Title: Irgm1 (Immunity-related GTPase family M protein 1), Mus musculus (entries 1 to 182 of 364)

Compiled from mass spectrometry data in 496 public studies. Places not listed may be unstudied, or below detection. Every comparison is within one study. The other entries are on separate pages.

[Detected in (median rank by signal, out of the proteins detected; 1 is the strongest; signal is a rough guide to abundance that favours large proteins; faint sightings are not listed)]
  spinal cord macrophages [no. 450 of 8400 (1 study)]
  peritoneal mast cells [no. 400 of 4700 (1 study)]
  lung tumor [no. 640 of 5500 (1 study)]
  AML12 cells [no. 730 of 5600 (2 studies, 320 to 1100)]
  splenic CD4+ T cells [no. 400 of 1700 (1 study)]
  pericytes [no. 740 of 5000 (1 study)]
  cultured microglia [no. 880 of 7000 (1 study)]
  bEnd.3 cells [no. 820 of 5300 (2 studies, 320 to 1300)]
  intestinal epithelial cells [no. 990 of 7300 (1 study)]
  Th17 cells [no. 910 of 6000 (1 study)]
  kidney glomerulus [no. 1100 of 8800 (1 study)]
  marginal zone B cells [no. 850 of 4900 (1 study)]
  splenic marginal zone B cells [no. 850 of 4900 (1 study)]
  hepatocellular carcinoma tumor [no. 410 of 1100 (1 study)]
  ML-1 cells [no. 1100 of 7000 (1 study)]
  splenic red pulp macrophages [no. 1000 of 6400 (1 study)]
  activated splenocytes [no. 920 of 5000 (1 study)]
  preosteoclasts [no. 990 of 5600 (1 study)]
  podocytes [no. 1000 of 5500 (2 studies, 330 to 1700)]
  liver endothelial cells [no. 940 of 4100 (1 study)]
  cecal submucosal edema [no. 680 of 2100 (1 study)]
  CD8+ T cells [no. 1200 of 6500 (15 studies, middle half 1000 to 1500)]
  KP-1 cells [no. 930 of 3600 (1 study)]
  colon (Mus musculus with Citrobacter rodentium) [no. 1100 of 4700 (1 study)]
  lymph node fibroblastic reticular cells [no. 820 of 2800 (1 study)]
  iKras PDAC cells [no. 1100 of 5100 (1 study)]
  kidney (Mus musculus with Mouse kidney parvovirus) [no. 720 of 2100 (1 study)]
  bone marrow-derived macrophages [no. 1100 of 4300 (12 studies, middle half 750 to 1500)]
  naive CD4+ T cells [no. 940 of 3500 (4 studies, 810 to 1300)]
  T-cell blasts [no. 1000 of 4100 (1 study)]
  kidney tubules [no. 1300 of 6100 (2 studies, 1100 to 1400)]
  hepatoma cells [no. 1500 of 8600 (1 study)]
  large intestine [no. 1400 of 7300 (1 study)]
  bone marrow-derived dendritic cells (Mus musculus with Murine coronavirus) [no. 840 of 2600 (1 study)]
  small intestine epithelium [no. 1100 of 4200 (2 studies)]
  skin fibroblasts [no. 1300 of 5400 (1 study)]
  gastric epithelial cells [no. 1200 of 4400 (1 study)]
  spleen B cells [no. 1400 of 5900 (2 studies, 1300 to 1400)]
  primary hepatocytes [no. 1200 of 4900 (2 studies, 1200 to 1300)]
  Hoxb8-derived macrophages [no. 1300 of 5100 (2 studies, 940 to 1600)]
  colon [no. 1000 of 3300 (10 studies, middle half 920 to 1300)]
  CD4+ T cells [no. 1500 of 6600 (8 studies, middle half 1300 to 1800)]
  kidney [no. 1300 of 5100 (25 studies, middle half 1000 to 1900)]
  peritoneal macrophages [no. 1500 of 6800 (1 study)]
  cortex [no. 1500 of 6700 (1 study)]
  reprogrammed hepatocytes [no. 1200 of 3800 (1 study)]
  spleen [no. 1500 of 6300 (12 studies, middle half 1300 to 1900)]
  reticulocytes [no. 840 of 2000 (1 study)]
  γδT17 cells [no. 1500 of 6100 (1 study)]
  hepatocytes [no. 1400 of 5300 (4 studies, 530 to 2200)]
  ileum [no. 1500 of 6100 (1 study)]
  muscle [no. 1100 of 3500 (1 study)]
  B cells [no. 1500 of 6000 (3 studies, 1200 to 2200)]
  liver [no. 1400 of 4800 (85 studies, middle half 1100 to 1600)]
  glomeruli [no. 2000 of 9700 (1 study)]
  cytotoxic T cells [no. 1600 of 6600 (5 studies, 730 to 2100)]
  intestinal villus [no. 640 of 1000 (1 study)]
  kidney cortex [no. 840 of 1800 (1 study)]
  fibroblasts [no. 1400 of 4800 (1 study)]
  cardiac endothelial cells [no. 940 of 2100 (1 study)]
  abscess interface (Mus musculus with Staphylococcus aureus) [no. 950 of 2200 (1 study)]
  pancreatic cancer cells [no. 1700 of 7100 (1 study)]
  lymph node T cells [no. 1700 of 7000 (1 study)]
  granulosa cells [no. 1200 of 3200 (1 study)]
  colon epithelium (Mus musculus with Citrobacter rodentium) [no. 1600 of 6300 (1 study)]
  pulmonary artery smooth muscle cells [no. 970 of 2200 (1 study)]
  proximal colon [no. 1600 of 5900 (1 study)]
  colon epithelial cells [no. 1600 of 5800 (4 studies, 690 to 2500)]
  cerebral microvessels [no. 1000 of 2300 (1 study)]
  activated CD4+ T cells [no. 1400 of 4600 (2 studies, 1100 to 1800)]
  submandibular gland [no. 1300 of 3900 (1 study)]
  cortical thymic epithelial cells [no. 1200 of 2900 (1 study)]
  intestinal smooth muscle [no. 660 of 960 (1 study)]
  tibialis anterior muscle [no. 940 of 1900 (4 studies, 320 to 1700)]
  hippocampal slice culture [no. 890 of 1700 (1 study)]
  kidney abscess (Mus musculus with Staphylococcus aureus) [no. 980 of 2100 (1 study)]
  calvarial osteoblasts [no. 1500 of 4800 (1 study)]
  jejunum [no. 1600 of 5400 (3 studies, 940 to 3100)]
  mesangial cells [no. 1300 of 3500 (1 study)]
  Paneth cells [no. 1500 of 4600 (1 study)]
  Paneth cells (Mus musculus with Salmonella enterica) [no. 1500 of 4600 (1 study)]
  J774A.1 cells [no. 1800 of 5900 (1 study)]
  embryonic fibroblasts [no. 1800 of 6400 (21 studies, middle half 1300 to 3000)]
  glomerular endothelial cells [no. 1400 of 4000 (1 study)]
  subcutaneous adipose tissue [no. 2200 of 8700 (1 study)]
  naive CD8+ T cells [no. 1600 of 4700 (2 studies, 980 to 2200)]
  liver-recruited macrophages [no. 1600 of 4600 (1 study)]
  KPK cells [no. 1400 of 3700 (1 study)]
  liver sinusoidal endothelial cells [no. 1900 of 6500 (1 study)]
  CLU177 cells [no. 1500 of 4100 (1 study)]
  peritoneal exudate cells [no. 1700 of 4700 (1 study)]
  right atrium [no. 1800 of 5500 (2 studies, 1500 to 2000)]
  nucleus pulposus [no. 1600 of 4300 (1 study)]
  distal colon [no. 1900 of 6000 (1 study)]
  mast cells [no. 2000 of 6600 (1 study)]
  cortical astrocytes [no. 2000 of 6500 (1 study)]
  sublingual gland [no. 1500 of 3900 (1 study)]
  GT1-7 cells [no. 1500 of 3700 (1 study)]
  N9 microglia [no. 2000 of 6300 (1 study)]
  bone marrow monocytes [no. 1600 of 4100 (1 study)]
  macrophages [no. 1800 of 5500 (2 studies, 1600 to 2100)]
  left atrium [no. 1800 of 5300 (2 studies, 1500 to 2100)]
  forebrain [no. 2200 of 7600 (1 study)]
  activated B cells [no. 2300 of 7800 (2 studies, 2100 to 2400)]
  spleen T cells [no. 1500 of 3300 (1 study)]
  thymus [no. 2300 of 7800 (3 studies, 2200 to 2500)]
  bone marrow-derived dendritic cells [no. 1400 of 2900 (2 studies, 940 to 1800)]
  natural killer cells [no. 1800 of 4600 (2 studies, 1200 to 2300)]
  tenocytes [no. 2100 of 6200 (1 study)]
  skeletal muscle fibers [no. 1200 of 1800 (1 study)]
  cortical cultures [no. 1800 of 4200 (1 study)]
  adipose tissue [no. 2200 of 6500 (1 study)]
  circle of Willis [no. 1700 of 4000 (1 study)]
  diaphragm [no. 2100 of 6100 (1 study)]
  lung fibroblasts [no. 2300 of 7100 (1 study)]
  RAW264.7 cells [no. 2000 of 5300 (3 studies, 1900 to 2700)]
  brain endothelial cells [no. 1800 of 4300 (5 studies, 1500 to 2200)]
  visceral adipose tissue [no. 2600 of 8700 (1 study)]
  neural retina [no. 2100 of 5300 (1 study)]
  mIMCD-3 cells [no. 2000 of 5100 (2 studies, 1700 to 2400)]
  cardiomyocytes [no. 1200 of 1800 (3 studies, 480 to 2100)]
  Y1 cells [no. 1700 of 3400 (1 study)]
  lung [no. 2200 of 5700 (18 studies, middle half 1500 to 2800)]
  T cells [no. 2100 of 5100 (4 studies, 790 to 2700)]
  activated T cells [no. 1400 of 2300 (1 study)]
  hematopoietic progenitor cells [no. 2400 of 6600 (1 study)]
  soleus muscle [no. 2100 of 4800 (5 studies, 1500 to 2400)]
  bone marrow pro/pre-B cells [no. 1900 of 4200 (1 study)]
  MEF cells [no. 2200 of 5100 (1 study)]
  cortical cultures (Mus musculus with Human alphaherpesvirus 1) [no. 1900 of 4100 (1 study)]
  bone marrow [no. 2000 of 4400 (4 studies, 1500 to 3400)]
  glomerulus [no. 2000 of 4200 (3 studies, 1900 to 2100)]
  rectus femoris muscle [no. 1600 of 2700 (1 study)]
  small intestine [no. 2400 of 6000 (2 studies, 2100 to 2700)]
  BV-2 cells [no. 2500 of 6200 (3 studies, 2000 to 3500)]
  immortalized bone marrow-derived macrophages [no. 2200 of 5100 (3 studies, 2100 to 3300)]
  Hepa 1-6 cells [no. 2500 of 6100 (2 studies, 2200 to 2700)]
  pancreas [no. 2800 of 7400 (2 studies, 2700 to 2800)]
  lung neutrophils [no. 2000 of 4000 (2 studies, 1900 to 2200)]
  gonadal adipose tissue [no. 2600 of 6400 (1 study)]
  heart [no. 2100 of 4400 (22 studies, middle half 1700 to 2500)]
  fetal liver HSPCs [no. 2000 of 3800 (1 study)]
  preMegE bone marrow progenitors [no. 2100 of 4200 (1 study)]
  thoracic aorta [no. 2900 of 7900 (1 study)]
  alveolar type 2 cells [no. 2000 of 3700 (1 study)]
  Ba/F3 cells [no. 2500 of 5700 (1 study)]
  preCFU-E bone marrow progenitors [no. 2200 of 4400 (1 study)]
  left ventricle [no. 2300 of 4900 (4 studies, 1200 to 2600)]
  right ventricle [no. 2400 of 4900 (3 studies, 1300 to 2500)]
  subcutaneous white adipose tissue [no. 2700 of 6100 (3 studies, 2300 to 3300)]
  pancreatic islets [no. 2600 of 5900 (5 studies, 870 to 3000)]
  blood myeloid cells [no. 2700 of 6000 (1 study)]
  Hoxb8 progenitor cells [no. 2400 of 4800 (1 study)]
  cecum [no. 2300 of 4200 (1 study)]
  microglia [no. 2700 of 6100 (8 studies, middle half 1400 to 3000)]
  gonadal white adipocytes [no. 3100 of 7600 (1 study)]
  immortalized macrophages [no. 2100 of 3400 (2 studies, 780 to 3400)]
  intestine [no. 2800 of 6200 (2 studies, 2700 to 2900)]
  AML cells [no. 2700 of 5600 (1 study)]
  blood progenitor cells [no. 3300 of 8300 (1 study)]
  neural stem cells [no. 2300 of 4000 (1 study)]
  stomach [no. 3200 of 7700 (3 studies, 2700 to 4700)]
  sperm [no. 2400 of 4200 (3 studies, 1600 to 3200)]
  C2C12 myotubes [no. 2200 of 3800 (3 studies, 840 to 2400)]
  C2C12 cells [no. 2800 of 6100 (2 studies, 2400 to 3300)]
  heart left ventricle [no. 2600 of 5000 (3 studies, 2400 to 2600)]
  quadriceps muscle [no. 2400 of 4200 (2 studies, 2100 to 2700)]
  skeletal muscle [no. 2200 of 3700 (8 studies, middle half 1500 to 2400)]
  gastruloids [no. 2700 of 5500 (1 study)]
  gastrocnemius muscle [no. 2500 of 4300 (2 studies, 2100 to 2800)]
  osteoclasts [no. 2200 of 3400 (1 study)]
  embryonic stem cells [no. 3100 of 6600 (2 studies, 1700 to 4500)]
  dorsal root ganglion [no. 3400 of 7900 (3 studies, 2300 to 5200)]
  ovary [no. 3200 of 6900 (2 studies, 2800 to 3500)]
  sciatic nerve [no. 3200 of 7000 (3 studies, 2600 to 3600)]
  thalamus [no. 3600 of 8800 (1 study)]
  small cell lung cancer cells [no. 3000 of 5700 (1 study)]
  intestinal organoids [no. 2900 of 5300 (2 studies, 2600 to 3200)]
  epididymal white adipose tissue [no. 3100 of 5900 (2 studies, 2400 to 3700)]
  alveolar macrophages [no. 2500 of 4000 (1 study)]
  LM3 cells [no. 3100 of 5800 (1 study)]
  pelvis [no. 3200 of 6100 (1 study)]